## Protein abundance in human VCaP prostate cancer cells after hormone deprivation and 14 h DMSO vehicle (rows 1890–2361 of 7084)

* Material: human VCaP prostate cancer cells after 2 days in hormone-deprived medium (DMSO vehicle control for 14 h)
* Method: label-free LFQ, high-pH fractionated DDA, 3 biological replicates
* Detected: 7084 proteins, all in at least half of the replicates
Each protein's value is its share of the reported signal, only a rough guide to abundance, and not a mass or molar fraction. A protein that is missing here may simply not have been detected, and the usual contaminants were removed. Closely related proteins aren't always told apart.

* STAT6 [P42226] | 66 ppm
* UTP6 [Q9NYH9] | 66 ppm
* AIMP2 [Q13155] | 66 ppm
* TBC1D15 [Q8TC07] | 66 ppm
* VPS50 [Q96JG6] | 66 ppm
* NCAPD2 [Q15021] | 66 ppm
* MRPS2 [Q9Y399] | 66 ppm
* TDP2 [O95551] | 66 ppm
* NUDT5 [Q9UKK9] | 66 ppm
* RPL7L1 [Q6DKI1] | 66 ppm
* TMEM245 [Q9H330] | 66 ppm
* NDUFA5 [Q16718] | 66 ppm
* KIAA1217 [Q5T5P2] | 66 ppm
* ANXA3 [P12429] | 66 ppm
* NOL9 [Q5SY16] | 66 ppm
* M6PR [P20645] | 66 ppm
* TGM2 [P21980] | 66 ppm
* ASCC3 [Q8N3C0] | 66 ppm
* VPS26B [Q4G0F5] | 66 ppm
* MPRIP [Q6WCQ1] | 66 ppm
* NCOR2 [Q9Y618] | 66 ppm
* NUB1 [Q9Y5A7] | 66 ppm
* DNAAF5 [Q86Y56] | 65 ppm
* RAB3D [O95716] | 65 ppm
* ITGA6 [P23229] | 65 ppm
* ISOC1 [Q96CN7] | 65 ppm
* DDX19A/DDX19B [Q9NUU7] | 65 ppm
* VIRMA [Q69YN4] | 65 ppm
* ACOX1 [Q15067] | 65 ppm
* ADIRF [Q15847] | 65 ppm
* RBM5 [P52756] | 65 ppm
* RPS12 [P25398] | 65 ppm
* TAOK1 [Q7L7X3] | 65 ppm
* MMS19 [Q96T76] | 65 ppm
* ZC3H15 [Q8WU90] | 65 ppm
* SGPL1 [O95470] | 65 ppm
* DRG1 [Q9Y295] | 65 ppm
* SLC35B2 [Q8TB61] | 65 ppm
* ABCD3 [P28288] | 65 ppm
* MFAP1 [P55081] | 65 ppm
* CHID1 [Q9BWS9] | 64 ppm
* COPS8 [Q99627] | 64 ppm
* GMPPA [Q96IJ6] | 64 ppm
* AGO2 [Q9UKV8] | 64 ppm
* BID [P55957] | 64 ppm
* MRPS25 [P82663] | 64 ppm
* BOD1L1 [Q8NFC6] | 64 ppm
* NHERF1 [O14745] | 64 ppm
* FOCAD [Q5VW36] | 64 ppm
* TRAPPC3 [O43617] | 64 ppm
* BSG [P35613] | 64 ppm
* CHGA [P10645] | 64 ppm
* DDX54 [Q8TDD1] | 64 ppm
* CDC42BPA [Q5VT25] | 64 ppm
* RBM26 [Q5T8P6] | 64 ppm
* EDC3 [Q96F86] | 64 ppm
* EIF2B1 [Q14232] | 64 ppm
* MSH2 [P43246] | 64 ppm
* MECP2 [P51608] | 63 ppm
* HDAC6 [Q9UBN7] | 63 ppm
* ZMYND8 [Q9ULU4] | 63 ppm
* TNPO3 [Q9Y5L0] | 63 ppm
* CGGBP1 [Q9UFW8] | 63 ppm
* MRPL24 [Q96A35] | 63 ppm
* PSPH [P78330] | 63 ppm
* AKAP1 [Q92667] | 63 ppm
* BYSL [Q13895] | 63 ppm
* SEPTIN8 [Q92599] | 63 ppm
* MFN2 [O95140] | 63 ppm
* RFC4 [P35249] | 63 ppm
* TMEM70 [Q9BUB7] | 63 ppm
* ASH2L [Q9UBL3] | 63 ppm
* MYDGF [Q969H8] | 63 ppm
* DDAH2 [O95865] | 63 ppm
* NELFB [Q8WX92] | 63 ppm
* WDR33 [Q9C0J8] | 63 ppm
* MPHOSPH10 [O00566] | 63 ppm
* GMFB [P60983] | 63 ppm
* ATM [Q13315] | 63 ppm
* CSTF3 [Q12996] | 63 ppm
* SHPK [Q9UHJ6] | 63 ppm
* TRIP11 [Q15643] | 63 ppm
* EIF1 [P41567] | 62 ppm
* PRPSAP2 [O60256] | 62 ppm
* GSTM3 [P21266] | 62 ppm
* RIC8A [Q9NPQ8] | 62 ppm
* NCSTN [Q92542] | 62 ppm
* PLEKHA5 [Q9HAU0] | 62 ppm
* CAPN2 [P17655] | 62 ppm
* SCAF11 [Q99590] | 62 ppm
* FAH [P16930] | 62 ppm
* PCF11 [O94913] | 62 ppm
* HMGA1 [P17096] | 62 ppm
* TGOLN2 [O43493] | 62 ppm
* SRPK1 [Q96SB4] | 62 ppm
* KDM2A [Q9Y2K7] | 62 ppm
* MGST1 [P10620] | 62 ppm
* NLN [Q9BYT8] | 62 ppm
* THOC5 [Q13769] | 62 ppm
* ANKRD17 [O75179] | 62 ppm
* RGS10 [O43665] | 62 ppm
* METAP1 [P53582] | 62 ppm
* TAF6 [P49848] | 62 ppm
* PHPT1 [Q9NRX4] | 62 ppm
* VAT1 [Q99536] | 61 ppm
* ENSP00000357876.4 | 61 ppm
* FIBP [O43427] | 61 ppm
* FTSJ3 [Q8IY81] | 61 ppm
* PRKAR1A [P10644] | 61 ppm
* TM9SF4 [Q92544] | 61 ppm
* SH2D4A [Q9H788] | 61 ppm
* SMPDL3A [Q92484] | 61 ppm
* LYPLAL1 [Q5VWZ2] | 61 ppm
* PPIE [Q9UNP9] | 61 ppm
* RER1 [O15258] | 61 ppm
* ACAA1 [P09110] | 60 ppm
* FKBP10 [Q96AY3] | 60 ppm
* PCYT1A [P49585] | 60 ppm
* ENSP00000275418.7 | 60 ppm
* CETN2 [P41208] | 60 ppm
* PPP1R8 [Q12972] | 60 ppm
* CANT1 [Q8WVQ1] | 60 ppm
* PEA15 [Q15121] | 60 ppm
* COPG2 [Q9UBF2] | 60 ppm
* PIK3C2A [O00443] | 60 ppm
* IDI1 [Q13907] | 60 ppm
* CCS [O14618] | 60 ppm
* POGZ [Q7Z3K3] | 60 ppm
* WNK1 [Q9H4A3] | 60 ppm
* RBBP7 [Q16576] | 60 ppm
* NHP2 [Q9NX24] | 60 ppm
* GAR1 [Q9NY12] | 60 ppm
* SMNDC1 [O75940] | 60 ppm
* SLC25A22 [Q9H936] | 60 ppm
* IQSEC1 [Q6DN90] | 60 ppm
* UTP4 [Q969X6] | 60 ppm
* GM2A [P17900] | 60 ppm
* MCCC1 [Q96RQ3] | 60 ppm
* DFFA [O00273] | 60 ppm
* CSNK1A1 [P48729] | 59 ppm
* MTHFD1L [Q6UB35] | 59 ppm
* POLR1E [Q9GZS1] | 59 ppm
* NUDCD1 [Q96RS6] | 59 ppm
* GALNT7 [Q86SF2] | 59 ppm
* PIGS [Q96S52] | 59 ppm
* HPF1 [Q9NWY4] | 59 ppm
* TM7SF2 [O76062] | 59 ppm
* VPS4B [O75351] | 59 ppm
* LPP [Q93052] | 59 ppm
* NBN [O60934] | 59 ppm
* MRPL47 [Q9HD33] | 59 ppm
* SNX6 [Q9UNH7] | 59 ppm
* AP3M1 [Q9Y2T2] | 59 ppm
* CAPN7 [Q9Y6W3] | 59 ppm
* RAB11FIP1 [Q6WKZ4] | 59 ppm
* MED23 [Q9ULK4] | 59 ppm
* GOLPH3 [Q9H4A6] | 59 ppm
* MEMO1 [Q9Y316] | 59 ppm
* FDXR [P22570] | 58 ppm
* PNPO [Q9NVS9] | 58 ppm
* PPP1CC [P36873] | 58 ppm
* SPEN [Q96T58] | 58 ppm
* FAF1 [Q9UNN5] | 58 ppm
* D2HGDH [Q8N465] | 58 ppm
* ENSP00000395923.2 | 58 ppm
* ATP5PF [P18859] | 58 ppm
* RBM15 [Q96T37] | 58 ppm
* TIPRL [O75663] | 58 ppm
* NCDN [Q9UBB6] | 58 ppm
* DYNC1LI2 [O43237] | 58 ppm
* RHPN2 [Q8IUC4] | 58 ppm
* FARP1 [Q9Y4F1] | 58 ppm
* TSG101 [Q99816] | 58 ppm
* COQ9 [O75208] | 58 ppm
* ARPC5L [Q9BPX5] | 58 ppm
* XPO6 [Q96QU8] | 57 ppm
* PNO1 [Q9NRX1] | 57 ppm
* MRPS6 [P82932] | 57 ppm
* POFUT1 [Q9H488] | 57 ppm
* MRPS18B [Q9Y676] | 57 ppm
* SSR4 [P51571] | 57 ppm
* ACAD11 [Q709F0] | 57 ppm
* CERS2 [Q96G23] | 57 ppm
* TCEA3 [O75764] | 57 ppm
* PPP6C [O00743] | 57 ppm
* VPS53 [Q5VIR6] | 57 ppm
* ARHGAP29 [Q52LW3] | 57 ppm
* CTSA [P10619] | 57 ppm
* PSMD5 [Q16401] | 57 ppm
* TMEM192 [Q8IY95] | 57 ppm
* PPP1CB [P62140] | 57 ppm
* LAMP1 [P11279] | 57 ppm
* ERGIC3 [Q9Y282] | 57 ppm
* CTR9 [Q6PD62] | 57 ppm
* CCDC51 [Q96ER9] | 57 ppm
* PPP2R5D [Q14738] | 57 ppm
* PLPP1 [O14494] | 57 ppm
* RRP1B [Q14684] | 56 ppm
* EIF2B2 [P49770] | 56 ppm
* GLRX3 [O76003] | 56 ppm
* EP400 [Q96L91] | 56 ppm
* DPYSL5 [Q9BPU6] | 56 ppm
* HMGCL [P35914] | 56 ppm
* MTCL2 [O94964] | 56 ppm
* DNPH1 [O43598] | 56 ppm
* ARL8B [Q9NVJ2] | 56 ppm
* INTS1 [Q8N201] | 56 ppm
* VPS45 [Q9NRW7] | 56 ppm
* NCAPG [Q9BPX3] | 56 ppm
* MED12 [Q93074] | 56 ppm
* PPM1B [O75688] | 56 ppm
* UTP18 [Q9Y5J1] | 56 ppm
* MBNL1 [Q9NR56] | 56 ppm
* NEK9 [Q8TD19] | 56 ppm
* NPLOC4 [Q8TAT6] | 56 ppm
* FTL [P02792] | 56 ppm
* MAP2 [P11137] | 56 ppm
* ARFGAP3 [Q9NP61] | 56 ppm
* CROCC [Q5TZA2] | 56 ppm
* SEC61A1 [P61619] | 56 ppm
* ASB9 [Q96DX5] | 56 ppm
* MIDEAS [Q6PJG2] | 56 ppm
* KIFBP [Q96EK5] | 56 ppm
* SH3KBP1 [Q96B97] | 56 ppm
* UBAP2 [Q5T6F2] | 56 ppm
* PGRMC2 [O15173] | 56 ppm
* TUBA1A/TUBA3C/TUBA3D [Q71U36] | 56 ppm
* RAE1 [P78406] | 56 ppm
* ADPGK [Q9BRR6] | 55 ppm
* PUM1 [Q14671] | 55 ppm
* FTH1 [P02794] | 55 ppm
* MIA2 [Q96PC5] | 55 ppm
* FAM50A [Q14320] | 55 ppm
* FIP1L1 [Q6UN15] | 55 ppm
* DRAP1 [Q14919] | 55 ppm
* COG2 [Q14746] | 55 ppm
* APOOL [Q6UXV4] | 55 ppm
* BRD3 [Q15059] | 55 ppm
* MPST [P25325] | 55 ppm
* NDUFA6 [P56556] | 55 ppm
* GOSR1 [O95249] | 55 ppm
* HMGCS1 [Q01581] | 55 ppm
* IGF2R [P11717] | 55 ppm
* HSPG2 [P98160] | 55 ppm
* SYAP1 [Q96A49] | 55 ppm
* HTT [P42858] | 55 ppm
* MRPL50 [Q8N5N7] | 55 ppm
* NELFA [Q9H3P2] | 55 ppm
* UBXN7 [O94888] | 55 ppm
* SHMT1 [P34896] | 55 ppm
* AARSD1 [Q9BTE6] | 55 ppm
* MRPL53 [Q96EL3] | 55 ppm
* RHOT1 [Q8IXI2] | 54 ppm
* WASHC5 [Q12768] | 54 ppm
* FKBP15 [Q5T1M5] | 54 ppm
* ZZEF1 [O43149] | 54 ppm
* SRPRB [Q9Y5M8] | 54 ppm
* QDPR [P09417] | 54 ppm
* PPP1R14B [Q96C90] | 54 ppm
* RABEP1 [Q15276] | 54 ppm
* PHF14 [O94880] | 54 ppm
* ECE1 [P42892] | 54 ppm
* CAMK2D [Q13557] | 54 ppm
* SNX12 [Q9UMY4] | 54 ppm
* NDUFV3 [P56181] | 54 ppm
* NDUFA4 [O00483] | 54 ppm
* STAT3 [P40763] | 54 ppm
* DIMT1 [Q9UNQ2] | 54 ppm
* SPCS2 [Q15005] | 54 ppm
* EP300 [Q09472] | 54 ppm
* SEL1L [Q9UBV2] | 54 ppm
* ENSP00000229416.6 | 54 ppm
* RTF1 [Q92541] | 54 ppm
* SLC44A4 [Q53GD3] | 53 ppm
* ELAPOR1 [Q6UXG2] | 53 ppm
* ADD3 [Q9UEY8] | 53 ppm
* DDX28 [Q9NUL7] | 53 ppm
* UBL4A [P11441] | 53 ppm
* NDUFA7 [O95182] | 53 ppm
* HNMT [P50135] | 53 ppm
* ASL [P04424] | 53 ppm
* PUS1 [Q9Y606] | 53 ppm
* IPO8 [O15397] | 53 ppm
* KYAT3 [Q6YP21] | 53 ppm
* NDUFB4 [O95168] | 53 ppm
* ARHGAP1 [Q07960] | 53 ppm
* LRP1 [Q07954] | 53 ppm
* GALNT3 [Q14435] | 53 ppm
* SLC3A2 [P08195] | 53 ppm
* RCN2 [Q14257] | 53 ppm
* UCHL5 [Q9Y5K5] | 53 ppm
* PEPD [P12955] | 53 ppm
* DNAJA3 [Q96EY1] | 53 ppm
* ELAC2 [Q9BQ52] | 53 ppm
* CDK19 [Q9BWU1] | 53 ppm
* TRIM33 [Q9UPN9] | 53 ppm
* AKAP17A [Q02040] | 53 ppm
* VPS52 [Q8N1B4] | 53 ppm
* POLR2E [P19388] | 52 ppm
* QSOX2 [Q6ZRP7] | 52 ppm
* IFT81 [Q8WYA0] | 52 ppm
* EIF4E2 [O60573] | 52 ppm
* MRPL22 [Q9NWU5] | 52 ppm
* PTDSS1 [P48651] | 52 ppm
* NDUFA12 [Q9UI09] | 52 ppm
* NIF3L1 [Q9GZT8] | 52 ppm
* COQ5 [Q5HYK3] | 52 ppm
* PPAT [Q06203] | 52 ppm
* NOL11 [Q9H8H0] | 52 ppm
* ARMC1 [Q9NVT9] | 52 ppm
* MRPS30 [Q9NP92] | 52 ppm
* EBP [Q15125] | 52 ppm
* ZRANB2 [O95218] | 52 ppm
* NT5DC1 [Q5TFE4] | 52 ppm
* PAK4 [O96013] | 52 ppm
* CAMK1 [Q14012] | 52 ppm
* TRMT1L [Q7Z2T5] | 52 ppm
* CRYL1 [Q9Y2S2] | 52 ppm
* SMAD4 [Q13485] | 52 ppm
* CCDC6 [Q16204] | 52 ppm
* GNAI3 [P08754] | 52 ppm
* PFDN1 [O60925] | 52 ppm
* SEC24A [O95486] | 52 ppm
* NCOA2 [Q15596] | 51 ppm
* PHF3 [Q92576] | 51 ppm
* TRIP12 [Q14669] | 51 ppm
* AKAP12 [Q02952] | 51 ppm
* SLC25A24 [Q6NUK1] | 51 ppm
* ZNF615 [Q8N8J6] | 51 ppm
* EXOSC10 [Q01780] | 51 ppm
* HGS [O14964] | 51 ppm
* LSM6 [P62312] | 51 ppm
* PRKCD [Q05655] | 51 ppm
* PSMD9 [O00233] | 51 ppm
* FUCA1 [P04066] | 51 ppm
* LRSAM1 [Q6UWE0] | 51 ppm
* PPM1A [P35813] | 51 ppm
* GTPBP6 [O43824] | 51 ppm
* CREG1 [O75629] | 51 ppm
* SEC13 [P55735] | 51 ppm
* MRPL55 [Q7Z7F7] | 51 ppm
* SNAP29 [O95721] | 51 ppm
* LIG1 [P18858] | 51 ppm
* FIS1 [Q9Y3D6] | 51 ppm
* ZNF512B [Q96KM6] | 51 ppm
* USP48 [Q86UV5] | 51 ppm
* PTK2B [Q14289] | 51 ppm
* DHX16 [O60231] | 51 ppm
* CPSF3 [Q9UKF6] | 51 ppm
* CTPS2 [Q9NRF8] | 51 ppm
* PPIL1 [Q9Y3C6] | 50 ppm
* HERC4 [Q5GLZ8] | 50 ppm
* ITSN1 [Q15811] | 50 ppm
* TUBB3 [Q13509] | 50 ppm
* BOP1 [Q14137] | 50 ppm
* TOMM34 [Q15785] | 50 ppm
* CPSF2 [Q9P2I0] | 50 ppm
* VPS18 [Q9P253] | 50 ppm
* GAK [O14976] | 50 ppm
* NUP54 [Q7Z3B4] | 50 ppm
* TMEM11 [P17152] | 50 ppm
* STIM1 [Q13586] | 50 ppm
* KIF23 [Q02241] | 50 ppm
* SNX3 [O60493] | 50 ppm
* QNG1 [Q5T6V5] | 50 ppm
* TARS2 [Q9BW92] | 50 ppm
* ELOC [Q15369] | 50 ppm
* COQ6 [Q9Y2Z9] | 50 ppm
* CHN2 [P52757] | 50 ppm, seen in 2 of 3
* WTAP [Q15007] | 50 ppm
* GPATCH8 [Q9UKJ3] | 50 ppm
* MORF4L1 [Q9UBU8] | 50 ppm
* PUM3 [Q15397] | 50 ppm
* SIGMAR1 [Q99720] | 50 ppm
* NDUFB9 [Q9Y6M9] | 50 ppm
* DCP1A [Q9NPI6] | 50 ppm
* CHD6 [Q8TD26] | 50 ppm
* HAGH [Q16775] | 50 ppm
* PFDN5 [Q99471] | 50 ppm
* EML2 [O95834] | 50 ppm
* MCMBP [Q9BTE3] | 50 ppm
* UBE4A [Q14139] | 50 ppm
* DNAJB11 [Q9UBS4] | 50 ppm
* DNAJC5 [Q9H3Z4] | 50 ppm
* HECTD1 [Q9ULT8] | 50 ppm
* FAM169A [Q9Y6X4] | 49 ppm
* SMARCA1 [P28370] | 49 ppm
* VASP [P50552] | 49 ppm
* USP8 [P40818] | 49 ppm
* ACP2 [P11117] | 49 ppm
* GET3 [O43681] | 49 ppm
* TOR1B [O14657] | 49 ppm
* COG1 [Q8WTW3] | 49 ppm
* TRAPPC8 [Q9Y2L5] | 49 ppm
* KIF3B [O15066] | 49 ppm
* MGST3 [O14880] | 49 ppm
* C2CD5 [Q86YS7] | 49 ppm
* LANCL1 [O43813] | 49 ppm
* MTPN [P58546] | 49 ppm
* AKAP8L [Q9ULX6] | 49 ppm
* NCBP3 [Q53F19] | 49 ppm
* HEATR5B [Q9P2D3] | 49 ppm
* PBDC1 [Q9BVG4] | 49 ppm
* TIMM50 [Q3ZCQ8] | 49 ppm
* CDK5RAP3 [Q96JB5] | 49 ppm
* ENSP00000311766.7 | 49 ppm
* NUDT16 [Q96DE0] | 49 ppm
* GTF3C5 [Q9Y5Q8] | 49 ppm
* NME3 [Q13232] | 49 ppm
* ADPRS [Q9NX46] | 48 ppm
* LARP4B [Q92615] | 48 ppm
* SLC25A12 [O75746] | 48 ppm
* CYP51A1 [Q16850] | 48 ppm
* DLGAP4 [Q9Y2H0] | 48 ppm
* POLR2C [P19387] | 48 ppm
* CHD1L [Q86WJ1] | 48 ppm
* RPAP2 [Q8IXW5] | 48 ppm
* SH3GLB1 [Q9Y371] | 48 ppm
* RNH1 [P13489] | 48 ppm
* PMM2 [O15305] | 48 ppm
* PPIH [O43447] | 48 ppm
* UTP25 [Q68CQ4] | 48 ppm
* TBX3 [O15119] | 48 ppm
* RAP1GAP [P47736] | 48 ppm
* PPP4C [P60510] | 48 ppm
* RBM34 [P42696] | 48 ppm
* DDX52 [Q9Y2R4] | 48 ppm
* DNTTIP2 [Q5QJE6] | 48 ppm
* GIGYF2 [Q6Y7W6] | 48 ppm
* PNKP [Q96T60] | 48 ppm
* SGTA [O43765] | 47 ppm
* COG3 [Q96JB2] | 47 ppm
* NSDHL [Q15738] | 47 ppm
* SLC25A4 [P12235] | 47 ppm
* LYN [P07948] | 47 ppm
* IRF2BP1 [Q8IU81] | 47 ppm
* NEMF [O60524] | 47 ppm
* EXOC7 [Q9UPT5] | 47 ppm
* ZNF385B [Q569K4] | 47 ppm
* ACOT9 [Q9Y305] | 47 ppm
* VPS36 [Q86VN1] | 47 ppm
* CWC22 [Q9HCG8] | 47 ppm
* ACOT7 [O00154] | 47 ppm
* RAD23A [P54725] | 47 ppm
* USP24 [Q9UPU5] | 47 ppm
* OAS3 [Q9Y6K5] | 47 ppm
* MRPS18A [Q9NVS2] | 47 ppm
* CORO2A [Q92828] | 47 ppm
* NFS1 [Q9Y697] | 47 ppm
* MAP4K4 [O95819] | 47 ppm
* NDE1 [Q9NXR1] | 47 ppm
* TMX3 [Q96JJ7] | 47 ppm
* ATP13A1 [Q9HD20] | 47 ppm
* MRPL58 [Q14197] | 47 ppm
* SLC27A2 [O14975] | 47 ppm
* ME3 [Q16798] | 47 ppm
* MRPL23 [Q16540] | 47 ppm
* VPS51 [Q9UID3] | 47 ppm
* PKN1 [Q16512] | 47 ppm
* DNAJC19 [Q96DA6] | 46 ppm
* IRGQ [Q8WZA9] | 46 ppm
* MTCH1 [Q9NZJ7] | 46 ppm
* ROCK1 [Q13464] | 46 ppm
* ENSP00000484903.1 | 46 ppm
* HOXB13 [Q92826] | 46 ppm
* BUD31 [P41223] | 46 ppm
* CDK13 [Q14004] | 46 ppm
* TOR1AIP2 [Q8NFQ8] | 46 ppm
* RNMT [O43148] | 46 ppm
* ILVBL [A1L0T0] | 46 ppm
* GSTZ1 [O43708] | 46 ppm
* RBM17 [Q96I25] | 46 ppm